Arabidopsis thaliana TOM20-4 – Mitochondrial import receptor subunit TOM20-4

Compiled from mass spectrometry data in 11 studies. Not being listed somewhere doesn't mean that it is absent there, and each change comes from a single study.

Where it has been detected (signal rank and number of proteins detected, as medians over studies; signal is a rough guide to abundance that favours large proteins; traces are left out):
* seedling	no. 2500 of 5000 (3 studies, 2100 to 4100)
* cultured cells	no. 2800 of 5100 (2 studies, 2400 to 3100)
* seed	no. 3500 of 7800 (1 study)
* whole plant	no. 3700 of 8500 (2 studies, 3100 to 4300)
* cell suspension culture	no. 2800 of 4800 (1 study)

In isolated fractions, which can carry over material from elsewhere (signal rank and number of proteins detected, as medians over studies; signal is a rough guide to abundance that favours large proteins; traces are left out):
* root, plasma membrane	no. 1200 of 4800 (1 study)

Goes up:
* Arabidopsis thaliana cell suspension cultures | light-grown vs dark-grown | 2.1x (n=4)
* Arabidopsis thaliana plants | nitrogen starvation vs control with nitrogen, in atg7 knockout | 1.6x (n=4)

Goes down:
* whole seedlings of Arabidopsis thaliana Col-0 grown 3 days in the dark | 72 h white light vs 0 h (etiolated) | 2.3x (n=3)
* whole seedlings of Arabidopsis thaliana Col-0 grown 3 days in the dark | 96 h white light vs 0 h (etiolated) | 1.7x (n=3)
* Arabidopsis thaliana plants | carbon starvation vs control with carbon, in atg5 knockout | 2.2x (n=4)
* Arabidopsis thaliana plants | carbon starvation vs control with carbon, in atg7 knockout | 2.1x (n=4)

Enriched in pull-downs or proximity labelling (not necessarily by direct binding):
* streptavidin pull-downs of mitochondria from Arabidopsis thaliana root cell cultures | MTF BirA mitochondrial pull-down vs wild-type control pull-down | 2.1x (n=3)